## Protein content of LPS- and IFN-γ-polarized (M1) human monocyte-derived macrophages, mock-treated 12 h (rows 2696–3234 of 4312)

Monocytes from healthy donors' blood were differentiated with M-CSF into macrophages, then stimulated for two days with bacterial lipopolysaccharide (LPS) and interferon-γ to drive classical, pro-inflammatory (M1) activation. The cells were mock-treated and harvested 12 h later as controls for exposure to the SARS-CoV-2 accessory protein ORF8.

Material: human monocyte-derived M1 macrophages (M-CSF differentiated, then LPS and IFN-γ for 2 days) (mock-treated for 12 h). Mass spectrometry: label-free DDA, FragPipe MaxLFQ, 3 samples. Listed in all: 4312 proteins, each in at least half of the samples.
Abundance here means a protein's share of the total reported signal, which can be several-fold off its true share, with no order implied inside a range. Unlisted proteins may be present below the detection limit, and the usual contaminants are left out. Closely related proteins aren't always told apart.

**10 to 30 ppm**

| gene | description |
| --- | --- |
| ABCB8 | Mitochondrial potassium channel ATP-binding subunit |
| ABHD14B | Putative protein-lysine deacylase ABHD14B |
| ABHD5 | 1-acylglycerol-3-phosphate O-acyltransferase ABHD5 |
| ABHD6 | Monoacylglycerol lipase ABHD6 |
| ACAD8 | Isobutyryl-CoA dehydrogenase, mitochondrial |
| ACOT7 | Cytosolic acyl coenzyme A thioester hydrolase |
| ACOT8 | Acyl-coenzyme A thioesterase 8 |
| ACTR1B | Beta-centractin |
| ADD3 | Gamma-adducin |
| ADGRE2 | Adhesion G protein-coupled receptor E2 |
| ADK | Adenosine kinase |
| ADPRS | ADP-ribosylhydrolase ARH3 |
| AGAP3 | Arf-GAP with GTPase, ANK repeat and PH domain-containing protein 3 |
| AGPAT1 | 1-acyl-sn-glycerol-3-phosphate acyltransferase alpha |
| AIP | AH receptor-interacting protein |
| AKAP8 | A-kinase anchor protein 8 |
| AKAP8L | A-kinase anchor protein 8-like |
| AKT1 | RAC-alpha serine/threonine-protein kinase |
| ALDH18A1 | Delta-1-pyrroline-5-carboxylate synthase |
| ALDH1B1 | Aldehyde dehydrogenase X, mitochondrial |
| ALG11 | GDP-Man:Man(3)GlcNAc(2)-PP-Dol alpha-1,2-mannosyltransferase |
| ALG6 | Dolichyl pyrophosphate Man9GlcNAc2 alpha-1,3-glucosyltransferase |
| ALOX15B | Polyunsaturated fatty acid lipoxygenase ALOX15B |
| ALOX5 | Polyunsaturated fatty acid 5-lipoxygenase |
| ANKHD1 | Ankyrin repeat and KH domain-containing protein 1 |
| ANKLE2 | Ankyrin repeat and LEM domain-containing protein 2 |
| APLP2 | Amyloid beta precursor like protein 2 |
| APOBEC3C | DNA dC->dU-editing enzyme APOBEC-3C |
| APOO | MICOS complex subunit MIC26 |
| APP | Amyloid-beta precursor protein |
| ARAF | Serine/threonine-protein kinase A-Raf |
| ARFGAP2 | ADP-ribosylation factor GTPase-activating protein 2 |
| ARFIP1 | Arfaptin-1 |
| ARHGEF10L | Rho guanine nucleotide exchange factor 10-like protein |
| ARHGEF7 | Rho guanine nucleotide exchange factor 7 |
| ARMCX3 | Armadillo repeat-containing X-linked protein 3 |
| ARRB2 | Beta-arrestin-2 |
| ARSA | Arylsulfatase A |
| ASCC2 | Activating signal cointegrator 1 complex subunit 2 |
| ATG5 | Autophagy protein 5 |
| ATL2 | Atlastin-2 |
| ATP11A | Phospholipid-transporting ATPase IH |
| BAZ1B | Tyrosine-protein kinase BAZ1B |
| BCAT2 | Branched-chain-amino-acid aminotransferase, mitochondrial |
| BCCIP | BRCA2 and CDKN1A-interacting protein |
| BCKDHA | 2-oxoisovalerate dehydrogenase subunit alpha, mitochondrial |
| BDH1 | D-beta-hydroxybutyrate dehydrogenase, mitochondrial |
| BLOC1S2 | Biogenesis of lysosome-related organelles complex 1 subunit 2 |
| BMP2K | BMP-2-inducible protein kinase |
| BOP1 | Ribosome biogenesis protein BOP1 |
| BPHL | Serine hydrolase BPHL |
| BPNT1 | 3'(2'),5'-bisphosphate nucleotidase 1 |
| BRCC3 | Lys-63-specific deubiquitinase BRCC36 |
| BRK1 | Protein BRICK1 |
| BTD | Biotinidase |
| C18orf32 | UPF0729 protein C18orf32 |
| C19orf25 | UPF0449 protein C19orf25 |
| C1QA | Complement C1q subcomponent subunit A |
| C1QB | Complement C1q subcomponent subunit B |
| C1QC | Complement C1q subcomponent subunit C |
| C2 | Complement C2 |
| C3AR1 | C3a anaphylatoxin chemotactic receptor |
| CAMK2D | Calcium/calmodulin-dependent protein kinase type II subunit delta |
| CARHSP1 | Calcium-regulated heat-stable protein 1 |
| CARM1 | Histone-arginine methyltransferase CARM1 |
| CASP3 | Caspase-3 |
| CASP4 | Caspase-4 |
| CC2D1A | Coiled-coil and C2 domain-containing protein 1A |
| CC2D1B | Coiled-coil and C2 domain-containing protein 1B |
| CCDC51 | Mitochondrial potassium channel |
| CCPG1 | Cell cycle progression protein 1 |
| CD300A | CMRF35-like molecule 8 |
| CDC42SE2 | CDC42 small effector protein 2 |
| CDK11B | Cyclin-dependent kinase 11B |
| CHMP1A | Charged multivesicular body protein 1a |
| CHMP2B | Charged multivesicular body protein 2b |
| CHMP3 | Charged multivesicular body protein 3 |
| CHMP4A | Charged multivesicular body protein 4a |
| CHORDC1 | Cysteine and histidine-rich domain-containing protein 1 |
| CHUK | Inhibitor of nuclear factor kappa-B kinase subunit alpha |
| CKB | Creatine kinase B-type |
| CLASP2 | CLIP-associating protein 2 |
| CLCN5 | H(+)/Cl(-) exchange transporter 5 |
| CMTM5 | CKLF-like MARVEL transmembrane domain-containing protein 5 |
| COA7 | Cytochrome c oxidase assembly factor 7 |
| COMMD1 | COMM domain-containing protein 1 |
| COMMD10 | COMM domain-containing protein 10 |
| COMMD4 | COMM domain-containing protein 4 |
| COMMD8 | COMM domain-containing protein 8 |
| COMMD9 | COMM domain-containing protein 9 |
| COPS5 | COP9 signalosome complex subunit 5 |
| COQ6 | Ubiquinone biosynthesis monooxygenase COQ6, mitochondrial |
| COQ8A | Atypical kinase COQ8A, mitochondrial |
| CRISPLD2 | Cysteine-rich secretory protein LCCL domain-containing 2 |
| CRLF3 | Cytokine receptor-like factor 3 |
| CRYL1 | Lambda-crystallin homolog |
| CSE1L | Exportin-2 |
| CSNK1A1 | Casein kinase I isoform alpha |
| CSTF3 | Cleavage stimulation factor subunit 3 |
| CTCF | Transcriptional repressor CTCF |
| CTNND1 | Catenin delta-1 |
| CTPS1 | CTP synthase 1 |
| CUL3 | Cullin-3 |
| CUL5 | Cullin-5 |
| CWC15 | Spliceosome-associated protein CWC15 homolog |
| CYP1B1 | Cytochrome P450 1B1 |
| CYRIA | CYFIP-related Rac1 interactor A |
| CYTH1 | Cytohesin-1 |
| DAG1 | Dystroglycan 1 |
| DAGLB | Diacylglycerol lipase-beta |
| DCK | Deoxycytidine kinase |
| DCPS | m7GpppX diphosphatase |
| DDX3Y | ATP-dependent RNA helicase DDX3Y |
| DECR2 | Peroxisomal 2,4-dienoyl-CoA reductase [(3E)-enoyl-CoA-producing] |
| DFFA | DNA fragmentation factor subunit alpha |
| DGKZ | Diacylglycerol kinase zeta |
| DHRS7B | Dehydrogenase/reductase SDR family member 7B |
| DHTKD1 | 2-oxoadipate dehydrogenase complex component E1 |
| DHX38 | Pre-mRNA-splicing factor ATP-dependent RNA helicase PRP16 |
| DNAJB1 | DnaJ homolog subfamily B member 1 |
| DNAJB14 | DnaJ homolog subfamily B member 14 |
| DNAJC1 | DnaJ homolog subfamily C member 1 |
| DNAJC7 | DnaJ homolog subfamily C member 7 |
| DNAJC8 | DnaJ homolog subfamily C member 8 |
| DPF2 | Zinc finger protein ubi-d4 |
| DRG1 | Developmentally-regulated GTP-binding protein 1 |
| DTNB | Dystrobrevin beta |
| DTX3L | E3 ubiquitin-protein ligase DTX3L |
| DTYMK | Thymidylate kinase |
| EEF1E1 | Eukaryotic translation elongation factor 1 epsilon-1 |
| EFL1 | Elongation factor-like GTPase 1 |
| EIF2A | Eukaryotic translation initiation factor 2A |
| EIF2B3 | Translation initiation factor eIF2B subunit gamma |
| EIF5B | Eukaryotic translation initiation factor 5B |
| ELAC2 | Zinc phosphodiesterase ELAC protein 2 |
| ELOVL7 | Very long chain fatty acid elongase 7 |
| EML2 | Echinoderm microtubule-associated protein-like 2 |
| ENOPH1 | Enolase-phosphatase E1 |
| ENSA | Alpha-endosulfine |
| ERGIC2 | Endoplasmic reticulum-Golgi intermediate compartment protein 2 |
| ERMP1 | Endoplasmic reticulum metallopeptidase 1 |
| EXOSC7 | Exosome complex component RRP42 |
| FAM114A2 | Protein FAM114A2 |
| FAM91A1 | Protein FAM91A1 |
| FAM98B | Protein FAM98B |
| FAR1 | Fatty acyl-CoA reductase 1 |
| FASTKD5 | FAST kinase domain-containing protein 5, mitochondrial |
| FBXO6 | F-box only protein 6 |
| FBXW11 | F-box/WD repeat-containing protein 11 |
| FCAR | Immunoglobulin alpha Fc receptor |
| FGD2 | FYVE, RhoGEF and PH domain-containing protein 2 |
| FHL1 | Four and a half LIM domains protein 1 |
| FIBP | Acidic fibroblast growth factor intracellular-binding protein |
| FKBP9 | Peptidyl-prolyl cis-trans isomerase FKBP9 |
| FMR1 | Fragile X messenger ribonucleoprotein 1 |
| FN3KRP | Ketosamine-3-kinase |
| FNBP1 | Formin-binding protein 1 |
| FNTA | Protein farnesyltransferase/geranylgeranyltransferase type-1 subunit alpha |
| FRMD8 | FERM domain-containing protein 8 |
| FTSJ3 | pre-rRNA 2'-O-ribose RNA methyltransferase FTSJ3 |
| FXR2 | RNA-binding protein FXR2 |
| GABARAPL2 | Gamma-aminobutyric acid receptor-associated protein-like 2 |
| GAK | Cyclin-G-associated kinase |
| GALE | UDP-glucose 4-epimerase |
| GALK1 | Galactokinase |
| GALNS | N-acetylgalactosamine-6-sulfatase |
| GAPVD1 | GTPase-activating protein and VPS9 domain-containing protein 1 |
| GAS7 | Growth arrest-specific protein 7 |
| GATM | Glycine amidinotransferase, mitochondrial |
| GBF1 | Golgi-specific brefeldin A-resistance guanine nucleotide exchange factor 1 |
| GCLC | Glutamate--cysteine ligase catalytic subunit |
| GET4 | Golgi to ER traffic protein 4 homolog |
| GIGYF2 | GRB10-interacting GYF protein 2 |
| GLRX | Glutaredoxin-1 |
| GLTP | Glycolipid transfer protein |
| GMIP | GEM-interacting protein |
| GMPS | GMP synthase [glutamine-hydrolyzing] |
| GNA15 | Guanine nucleotide-binding protein subunit alpha-15 |
| GNL3 | Guanine nucleotide-binding protein-like 3 |
| GOLM2 | Protein GOLM2 |
| GOT1 | Aspartate aminotransferase, cytoplasmic |
| GPAT3 | Glycerol-3-phosphate acyltransferase 3 |
| GPC4 | Glypican-4 |
| GPR108 | Protein GPR108 |
| GSTM1 | Glutathione S-transferase Mu 1 |
| GTF2F1 | General transcription factor IIF subunit 1 |
| GYS1 | Glycogen [starch] synthase, muscle |
| HACD2 | Very-long-chain (3R)-3-hydroxyacyl-CoA dehydratase 2 |
| HACL1 | 2-hydroxyacyl-CoA lyase 1 |
| HAX1 | HCLS1-associated protein X-1 |
| HDAC6 | Protein deacetylase HDAC6 |
| HDHD2 | Haloacid dehalogenase-like hydrolase domain-containing protein 2 |
| HEBP2 | Heme-binding protein 2 |
| HNRNPLL | Heterogeneous nuclear ribonucleoprotein L-like |
| HSD17B14 | L-fucose dehydrogenase |
| HTRA1 | Serine protease HTRA1 |
| HTRA2 | Serine protease HTRA2, mitochondrial |
| HTT | Huntingtin |
| HYPK | Huntingtin-interacting protein K |
| IDI1 | Isopentenyl-diphosphate Delta-isomerase 1 |
| IFIT1 | Antiviral innate immune response effector IFIT1 |
| IFNGR1 | Interferon gamma receptor 1 |
| IKBKB | Inhibitor of nuclear factor kappa-B kinase subunit beta |
| IKBKG | NF-kappa-B essential modulator |
| IL16 | Pro-interleukin-16 |
| IMPA1 | Inositol monophosphatase 1 |
| IMPDH1 | Inosine-5'-monophosphate dehydrogenase 1 |
| INTS3 | Integrator complex subunit 3 |
| IPO5 | Importin-5 |
| IPO7 | Importin-7 |
| IRAK4 | Interleukin-1 receptor-associated kinase 4 |
| IRF2BP2 | Interferon regulatory factor 2-binding protein 2 |
| ISOC1 | Isochorismatase domain-containing protein 1 |
| KDM3B | Lysine-specific demethylase 3B |
| KIF2A | Kinesin-like protein KIF2A |
| KPNA1 | Importin subunit alpha-5 |
| KRR1 | KRR1 small subunit processome component homolog |
| LACTB2 | Endoribonuclease LACTB2 |
| LARP4B | La-related protein 4B |
| LAT2 | Linker for activation of T-cells family member 2 |
| LEMD3 | Inner nuclear membrane protein Man1 |
| LIMK1 | LIM domain kinase 1 |
| LIN7C | Protein lin-7 homolog C |
| LMAN2L | VIP36-like protein |
| LRCH3 | DISP complex protein LRCH3 |
| LRRC40 | Leucine-rich repeat-containing protein 40 |
| LRRC47 | Leucine-rich repeat-containing protein 47 |
| LSG1 | Large subunit GTPase 1 homolog |
| LSM1 | U6 snRNA-associated Sm-like protein LSm1 |
| LTBP1 | Latent-transforming growth factor beta-binding protein 1 |
| LUC7L3 | Luc7-like protein 3 |
| LUZP1 | Leucine zipper protein 1 |
| LY9 | T-lymphocyte surface antigen Ly-9 |
| LYRM4 | LYR motif-containing protein 4 |
| MAGED2 | Melanoma-associated antigen D2 |
| MAK16 | Protein MAK16 homolog |
| MAP7D1 | MAP7 domain-containing protein 1 |
| MAPK3 | Mitogen-activated protein kinase 3 |
| MARCHF5 | E3 ubiquitin-protein ligase MARCHF5 |
| MARK2 | Serine/threonine-protein kinase MARK2 |
| MBD2 | Methyl-CpG-binding domain protein 2 |
| MCEMP1 | Mast cell-expressed membrane protein 1 |
| MCOLN1 | Mucolipin-1 |
| MCUB | Calcium uniporter regulatory subunit MCUb, mitochondrial |
| MED1 | Mediator of RNA polymerase II transcription subunit 1 |
| METAP1 | Methionine aminopeptidase 1 |
| MFAP1 | Microfibrillar-associated protein 1 |
| MGAT2 | Alpha-1,6-mannosyl-glycoprotein 2-beta-N-acetylglucosaminyltransferase |
| MICALL1 | MICAL-like protein 1 |
| MICU1 | Calcium uptake protein 1, mitochondrial |
| MIEN1 | Migration and invasion enhancer 1 |
| MLYCD | Malonyl-CoA decarboxylase, mitochondrial |
| MMAA | Methylmalonic aciduria type A protein, mitochondrial |
| MMP9 | Matrix metalloproteinase-9 |
| MON1B | Vacuolar fusion protein MON1 homolog B |
| MPHOSPH10 | U3 small nucleolar ribonucleoprotein protein MPP10 |
| MPIG6B | Megakaryocyte and platelet inhibitory receptor G6b |
| MPST | 3-mercaptopyruvate sulfurtransferase |
| MROH1 | Maestro heat-like repeat-containing protein family member 1 |
| MRPL1 | Large ribosomal subunit protein uL1m |
| MRPL10 | Large ribosomal subunit protein uL10m |
| MRPL11 | Large ribosomal subunit protein uL11m |
| MRPL13 | Large ribosomal subunit protein uL13m |
| MRPL19 | Large ribosomal subunit protein bL19m |
| MRPL24 | Large ribosomal subunit protein uL24m |
| MRPL37 | Large ribosomal subunit protein mL37 |
| MRPL39 | Large ribosomal subunit protein mL39 |
| MRPL45 | Large ribosomal subunit protein mL45 |
| MRPL48 | Large ribosomal subunit protein mL48 |
| MRPS11 | Small ribosomal subunit protein uS11m |
| MRPS14 | Small ribosomal subunit protein uS14m |
| MRPS16 | Small ribosomal subunit protein bS16m |
| MRPS2 | Small ribosomal subunit protein uS2m |
| MRPS24 | Small ribosomal subunit protein uS3m |
| MRPS25 | Small ribosomal subunit protein mS25 |
| MRPS27 | Small ribosomal subunit protein mS27 |
| MRPS28 | Small ribosomal subunit protein bS1m |
| MRPS30 | Large ribosomal subunit protein mL65 |
| MRPS34 | Small ribosomal subunit protein mS34 |
| MRPS5 | Small ribosomal subunit protein uS5m |
| MRPS7 | Small ribosomal subunit protein uS7m |
| MRPS9 | Small ribosomal subunit protein uS9m |
| MT-ND4 | NADH-ubiquinone oxidoreductase chain 4 |
| MTHFR | Methylenetetrahydrofolate reductase (NADPH) |
| MTIF2 | Translation initiation factor IF-2, mitochondrial |
| MTOR | Serine/threonine-protein kinase mTOR |
| MTREX | Exosome RNA helicase MTR4 |
| MYD88 | Myeloid differentiation primary response protein MyD88 |
| NAA10 | N-alpha-acetyltransferase 10 |
| NBAS | NBAS subunit of NRZ tethering complex |
| NCBP1 | Nuclear cap-binding protein subunit 1 |
| NDUFA12 | NADH dehydrogenase [ubiquinone] 1 alpha subcomplex subunit 12 |
| NEK9 | Serine/threonine-protein kinase Nek9 |
| NHLRC3 | NHL repeat-containing protein 3 |
| NIP7 | 60S ribosome subunit biogenesis protein NIP7 homolog |
| NIT1 | Deaminated glutathione amidase |
| NME3 | Nucleoside diphosphate kinase 3 |
| NMNAT1 | Nicotinamide/nicotinic acid mononucleotide adenylyltransferase 1 |
| NOL6 | Nucleolar protein 6 |
| NOL7 | U3 small nucleolar RNA-associated protein NOL7 |
| NOLC1 | Nucleolar and coiled-body phosphoprotein 1 |
| NPEPL1 | Probable aminopeptidase NPEPL1 |
| NQO2 | Ribosyldihydronicotinamide dehydrogenase [quinone] |
| NRBP1 | Nuclear receptor-binding protein |
| NUDT19 | Acyl-coenzyme A diphosphatase NUDT19 |
| NUDT3 | Diphosphoinositol polyphosphate phosphohydrolase 1 |
| NUP160 | Nuclear pore complex protein Nup160 |
| NUP214 | Nuclear pore complex protein Nup214 |
| NUP58 | Nucleoporin p58/p45 |
| OGT | UDP-N-acetylglucosamine--peptide N-acetylglucosaminyltransferase 110 kDa subunit |
| ORM1 | Alpha-1-acid glycoprotein 1 |
| OSBPL1A | Oxysterol-binding protein-related protein 1 |
| OSCAR | Osteoclast-associated immunoglobulin-like receptor |
| OTUD4 | OTU domain-containing protein 4 |
| OXA1L | Mitochondrial inner membrane protein OXA1L |
| PARL | Presenilin-associated rhomboid-like protein, mitochondrial |
| PARN | Poly(A)-specific ribonuclease PARN |
| PARP10 | Protein mono-ADP-ribosyltransferase PARP10 |
| PCBD1 | Pterin-4-alpha-carbinolamine dehydratase |
| PCNA | Proliferating cell nuclear antigen |
| PCYOX1L | Prenylcysteine oxidase 1-like |
| PDCD4 | Programmed cell death protein 4 |
| PEF1 | Peflin |
| PES1 | Pescadillo homolog |
| PEX19 | Peroxisomal biogenesis factor 19 |
| PEX3 | Peroxisomal biogenesis factor 3 |
| PFKFB3 | 6-phosphofructo-2-kinase/fructose-2,6-bisphosphatase 3 |
| PGM1 | Phosphoglucomutase-1 |
| PGM3 | Phosphoacetylglucosamine mutase |
| PIP4P2 | Type 2 phosphatidylinositol 4,5-bisphosphate 4-phosphatase |
| PITHD1 | PITH domain-containing protein 1 |
| PLA2G4A | Cytosolic phospholipase A2 |
| PLCB2 | 1-phosphatidylinositol 4,5-bisphosphate phosphodiesterase beta-2 |
| PLCG2 | 1-phosphatidylinositol 4,5-bisphosphate phosphodiesterase gamma-2 |
| PLEKHF2 | Pleckstrin homology domain-containing family F member 2 |
| PLXNA1 | Plexin-A1 |
| PLXND1 | Plexin-D1 |
| POGLUT3 | Protein O-glucosyltransferase 3 |
| POLR2A | DNA-directed RNA polymerase II subunit RPB1 |
| POM121C | Nuclear envelope pore membrane protein POM 121C |
| PPCS | Phosphopantothenate--cysteine ligase |
| PPFIBP2 | Liprin-beta-2 |
| PPM1A | Protein phosphatase 1A |
| PPM1G | Protein phosphatase 1G |
| PPP2R5D | Serine/threonine-protein phosphatase 2A 56 kDa regulatory subunit delta isoform |
| PPP3CA | Protein phosphatase 3 catalytic subunit alpha |
| PPP4C | Serine/threonine-protein phosphatase 4 catalytic subunit |
| PPP6R1 | Serine/threonine-protein phosphatase 6 regulatory subunit 1 |
| PQBP1 | Polyglutamine-binding protein 1 |
| PRAM1 | PML-RARA-regulated adapter molecule 1 |
| PRKAA1 | 5'-AMP-activated protein kinase catalytic subunit alpha-1 |
| PRKRA | Interferon-inducible double-stranded RNA-dependent protein kinase activator A |
| PRMT5 | Protein arginine N-methyltransferase 5 |
| PRNP | Major prion protein |
| PRPF3 | U4/U6 small nuclear ribonucleoprotein Prp3 |
| PRPF31 | U4/U6 small nuclear ribonucleoprotein Prp31 |
| PRPF38A | Pre-mRNA-splicing factor 38A |
| PRPS1 | Ribose-phosphate pyrophosphokinase 1 |
| PRTN3 | Myeloblastin |
| PRXL2B | Prostamide/prostaglandin F synthase |
| PTGR1 | Prostaglandin reductase 1 |
| PTK2B | Protein-tyrosine kinase 2-beta |
| PTMS | Parathymosin |
| PTPN23 | Tyrosine-protein phosphatase non-receptor type 23 |
| PURB | Transcriptional regulator protein Pur-beta |
| PXN | Paxillin |
| PYM1 | Partner of Y14 and mago |
| QNG1 | Queuosine 5'-phosphate N-glycosylase/hydrolase |
| RAB24 | Ras-related protein Rab-24 |
| RAB27B | Ras-related protein Rab-27B |
| RAB2B | Ras-related protein Rab-2B |
| RAB33B | Ras-related protein Rab-33B |
| RAB39A | Ras-related protein Rab-39A |
| RABEP1 | Rab GTPase-binding effector protein 1 |
| RABL3 | Rab-like protein 3 |
| RAD21 | Double-strand-break repair protein rad21 homolog |
| RAD23A | UV excision repair protein RAD23 homolog A |
| RAE1 | mRNA export factor RAE1 |
| RASSF2 | Ras association domain-containing protein 2 |
| RBM12 | RNA-binding protein 12 |
| RBM15 | RNA-binding protein 15 |
| RBM22 | Pre-mRNA-splicing factor RBM22 |
| RBM4 | RNA-binding protein 4 |
| RBX1 | E3 ubiquitin-protein ligase RBX1 |
| RCSD1 | CapZ-interacting protein |
| REEP3 | Receptor expression-enhancing protein 3 |
| RFT1 | Man(5)GlcNAc(2)-PP-dolichol translocation protein RFT1 |
| RHBDF2 | Inactive rhomboid protein 2 |
| RHOC | Rho-related GTP-binding protein RhoC |
| RIGI | Antiviral innate immune response receptor RIG-I |
| RING1 | E3 ubiquitin-protein ligase RING1 |
| RNF185 | E3 ubiquitin-protein ligase RNF185 |
| ROCK1 | Rho-associated protein kinase 1 |
| ROMO1 | Reactive oxygen species modulator 1 |
| RPA2 | Replication protein A 32 kDa subunit |
| RPF2 | Ribosome production factor 2 homolog |
| RPRD1B | Regulation of nuclear pre-mRNA domain-containing protein 1B |
| RPS21 | Small ribosomal subunit protein eS21 |
| RPS6KA3 | Ribosomal protein S6 kinase alpha-3 |
| RRP1 | Ribosomal RNA processing protein 1 homolog A |
| RRP1B | Ribosomal RNA processing protein 1 homolog B |
| RRP9 | U3 small nucleolar RNA-interacting protein 2 |
| RTN1 | Reticulon-1 |
| SAFB2 | Scaffold attachment factor B2 |
| SBF1 | Myotubularin-related protein 5 |
| SCAF1 | Splicing factor, arginine/serine-rich 19 |
| SCAF4 | SR-related and CTD-associated factor 4 |
| SCRIB | Protein scribble homolog |
| SCYL1 | N-terminal kinase-like protein |
| SDHD | Succinate dehydrogenase [ubiquinone] cytochrome b small subunit, mitochondrial |
| SDSL | Serine dehydratase-like |
| SELENON | Selenoprotein N |
| SELENOS | Selenoprotein S |
| SEMA4D | Semaphorin-4D |
| SEPHS2 | Selenide, water dikinase 2 |
| SERINC1 | Serine incorporator 1 |
| SH3KBP1 | SH3 domain-containing kinase-binding protein 1 |
| SIL1 | Nucleotide exchange factor SIL1 |
| SIN3A | Paired amphipathic helix protein Sin3a |
| SKIC8 | Superkiller complex protein 8 |
| SLC12A6 | Solute carrier family 12 member 6 |
| SLC12A7 | Solute carrier family 12 member 7 |
| SLC35B2 | Adenosine 3'-phospho 5'-phosphosulfate transporter 1 |
| SLC35E1 | Solute carrier family 35 member E1 |
| SLC44A1 | Choline transporter-like protein 1 |
| SLC4A1AP | Kanadaptin |
| SLC6A6 | Sodium- and chloride-dependent taurine transporter |
| SLK | STE20-like serine/threonine-protein kinase |
| SMAP2 | Stromal membrane-associated protein 2 |
| SMCHD1 | Structural maintenance of chromosomes flexible hinge domain-containing protein 1 |
| SNW1 | SNW domain-containing protein 1 |
| SNX4 | Sorting nexin-4 |
| SORT1 | Sortilin |
| SPG7 | Mitochondrial inner membrane m-AAA protease component paraplegin |
| SPI1 | Transcription factor PU.1 |
| SPR | Sepiapterin reductase |
| SPRYD7 | SPRY domain-containing protein 7 |
| SQLE | Squalene monooxygenase |
| STAG2 | Cohesin subunit SA-2 |
| STAM2 | Signal transducing adapter molecule 2 |
| STAT6 | Signal transducer and activator of transcription 6 |
| STAU1 | Double-stranded RNA-binding protein Staufen homolog 1 |
| STX16 | Syntaxin-16 |
| STX6 | Syntaxin-6 |
| SULT1C2 | Sulfotransferase 1C2 |
| SUPT6H | Transcription elongation factor SPT6 |
| SURF6 | Surfeit locus protein 6 |
| SYMPK | Symplekin |
| TBL1XR1 | F-box-like/WD repeat-containing protein TBL1XR1 |
| TCF25 | Ribosome quality control complex subunit TCF25 |
| TES | Testin |
| TGFB1 | Transforming growth factor beta-1 proprotein |
| THEM6 | Protein THEM6 |
| THOC1 | THO complex subunit 1 |
| THOC2 | THO complex subunit 2 |
| TIA1 | Cytotoxic granule associated RNA binding protein TIA1 |
| TIGAR | Fructose-2,6-bisphosphatase TIGAR |
| TIMM29 | Mitochondrial import inner membrane translocase subunit Tim29 |
| TKFC | Triokinase/FMN cyclase |
| TLR2 | Toll-like receptor 2 |
| TM6SF1 | Transmembrane 6 superfamily member 1 |
| TMEM106A | Transmembrane protein 106A |
| TMEM135 | Transmembrane protein 135 |
| TMEM160 | Transmembrane protein 160 |
| TMEM167B | Protein kish-B |
| TMEM179B | Transmembrane protein 179B |
| TMEM245 | Transmembrane protein 245 |
| TMEM9B | Transmembrane protein 9B |
| TMF1 | TATA element modulatory factor |
| TMPPE | Transmembrane protein with metallophosphoesterase domain |
| TNFRSF14 | Tumor necrosis factor receptor superfamily member 14 |
| TNIP1 | TNFAIP3-interacting protein 1 |
| TNPO3 | Transportin-3 |
| TOM1L2 | TOM1-like protein 2 |
| TOR2A | Torsin-2A |
| TRAFD1 | TRAF-type zinc finger domain-containing protein 1 |
| TRAPPC1 | Trafficking protein particle complex subunit 1 |
| TRAPPC12 | Trafficking protein particle complex subunit 12 |
| TRAPPC4 | Trafficking protein particle complex subunit 4 |
| TRAPPC5 | Trafficking protein particle complex subunit 5 |
| TRAPPC8 | Trafficking protein particle complex subunit 8 |
| TRAPPC9 | Trafficking protein particle complex subunit 9 |
| TREM1 | Triggering receptor expressed on myeloid cells 1 |
| TREML1 | Trem-like transcript 1 protein |
| TREX1 | Three-prime repair exonuclease 1 |
| TRIM3 | Tripartite motif-containing protein 3 |
| TRIP10 | Cdc42-interacting protein 4 |
| TRIP12 | E3 ubiquitin-protein ligase TRIP12 |
| TRIR | Telomerase RNA component interacting RNase |
| TRPM2 | Transient receptor potential cation channel subfamily M member 2 |
| TSNAX | Translin-associated protein X |
| TSPAN14 | Tetraspanin-14 |
| TUBG1 | Tubulin gamma-1 chain |
| TWF1 | Twinfilin-1 |
| TXNDC11 | Thioredoxin domain-containing protein 11 |
| UBE2I | SUMO-conjugating enzyme UBC9 |
| UBE2K | Ubiquitin-conjugating enzyme E2 K |
| UBE2M | NEDD8-conjugating enzyme Ubc12 |
| UBE2Z | Ubiquitin-conjugating enzyme E2 Z |
| UBLCP1 | Ubiquitin-like domain-containing CTD phosphatase 1 |
| UBTF | Nucleolar transcription factor 1 |
| UBXN6 | UBX domain-containing protein 6 |
| UCHL3 | Ubiquitin carboxyl-terminal hydrolase isozyme L3 |
| UCHL5 | Ubiquitin carboxyl-terminal hydrolase isozyme L5 |
| UFD1 | Ubiquitin recognition factor in ER-associated degradation protein 1 |
| UGDH | UDP-glucose 6-dehydrogenase |
| USP24 | Ubiquitin carboxyl-terminal hydrolase 24 |
| USP39 | Ubiquitin carboxyl-terminal hydrolase 39 |
| UTP18 | U3 small nucleolar RNA-associated protein 18 homolog |
| VAMP2 | Vesicle-associated membrane protein 2 |
| VBP1 | Prefoldin subunit 3 |
| VPS11 | Vacuolar protein sorting-associated protein 11 homolog |
| VPS28 | Vacuolar protein sorting-associated protein 28 homolog |
| VPS33B | Vacuolar protein sorting-associated protein 33B |
| VRK2 | Serine/threonine-protein kinase VRK2 |
| VTI1A | Vesicle transport through interaction with t-SNAREs homolog 1A |
| VWA5A | von Willebrand factor A domain-containing protein 5A |
| VWF | von Willebrand factor |
| WASHC3 | WASH complex subunit 3 |
| WDFY4 | WD repeat- and FYVE domain-containing protein 4 |
| WDR18 | WD repeat-containing protein 18 |
| WDR43 | WD repeat-containing protein 43 |
| WDR48 | WD repeat-containing protein 48 |
| WDR7 | WD repeat-containing protein 7 |
| WDR75 | WD repeat-containing protein 75 |
| WDR81 | WD repeat-containing protein 81 |
| WDR82 | WD repeat-containing protein 82 |
| YBX3 | Y-box-binding protein 3 |
| YIF1A | Protein YIF1A |
| YIPF6 | Protein YIPF6 |
| YTHDC1 | YTH domain-containing protein 1 |
| YTHDF3 | YTH domain-containing family protein 3 |
| ZC3H14 | Zinc finger CCCH domain-containing protein 14 |
| ZC3H4 | Zinc finger CCCH domain-containing protein 4 |
| ZCCHC8 | Zinc finger CCHC domain-containing protein 8 |
| ZEB2 | Zinc finger E-box-binding homeobox 2 |
| ZNF318 | Zinc finger protein 318 |
| ZNRF2 | E3 ubiquitin-protein ligase ZNRF2 |
| ZW10 | Centromere/kinetochore protein zw10 homolog |